FMOD Fibromodulin in Sus scrofa

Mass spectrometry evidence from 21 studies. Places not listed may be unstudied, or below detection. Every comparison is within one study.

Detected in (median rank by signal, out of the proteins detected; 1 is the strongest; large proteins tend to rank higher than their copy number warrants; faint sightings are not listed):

• articular cartilage: rank 8 of 520 (1 study)
• artery: rank 46 of 2100 (1 study)
• cartilage: rank 11 of 54 (1 study)
• longissimus dorsi muscle: rank 120 of 5100 (1 study)
• lung: rank 460 of 4200 (2 studies, 420 to 490)
• breast: rank 370 of 2200 (1 study)
• cerebrospinal fluid: rank 250 of 740 (1 study)
• skeletal muscle: rank 520 of 3000 (1 study)
• lung: rank 640 of 2800 (2 studies, 220 to 1100)
• lung lower lobe: rank 760 of 3200 (1 study)
• fermented sausage (Sus scrofa with Lactococcus lactis): rank 700 of 1900 (1 study)
• lung upper lobe: rank 1000 of 2900 (1 study)
• right atrium: rank 1500 of 5200 (1 study)
• left atrium: rank 1500 of 5200 (1 study)
• endometrium: rank 2000 of 5100 (1 study)
• heart: rank 1300 of 2400 (1 study)
• right ventricle: rank 2100 of 5000 (1 study)
• pancreas: rank 3200 of 6500 (2 studies, 1600 to 4800)
• left ventricle: rank 3000 of 5000 (1 study)
• cerebral cortex: rank 2900 of 4600 (1 study)
• liver: rank 3300 of 5600 (1 study)

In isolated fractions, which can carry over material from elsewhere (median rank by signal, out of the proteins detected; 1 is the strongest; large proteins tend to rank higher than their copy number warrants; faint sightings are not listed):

• artery, decellularized extracellular matrix: rank 40 of 2400 (1 study)
• stomach, extracellular matrix: rank 38 of 560 (1 study)
• stomach, decellularized extracellular matrix: rank 56 of 310 (1 study)
• small intestine, decellularized extracellular matrix: rank 120 of 730 (1 study)
• milk, extracellular vesicles: rank 84 of 280 (1 study)
• small intestine, extracellular matrix: rank 140 of 700 (1 study)

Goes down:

• 240 days vs 60 days of age, in backfat of Ningxiang barrow pigs: 1.7x (n=3)
• 6 months vs 0 months old, large-body Lijiang pigs, in longissimus dorsi muscle of large-body Lijiang pigs: 13x (n=3)
• 6 months vs 0 months old, small-body Lijiang pigs, in longissimus dorsi muscle of small-body Lijiang pigs: 70x (n=3)